# FHL1 – Four and a half LIM domains 1, Felis catus [A0ABI7WNM9]

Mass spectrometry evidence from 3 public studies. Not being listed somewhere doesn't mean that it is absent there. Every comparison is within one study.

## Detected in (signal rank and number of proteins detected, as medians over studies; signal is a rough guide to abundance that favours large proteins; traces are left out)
* skeletal muscle  #30 of 2100 (1 study)
* adipose tissue  #110 of 350 (1 study)
* renal medulla  #380 of 2400 (1 study)
* heart  #260 of 530 (1 study)
* renal cortex  #680 of 2600 (1 study)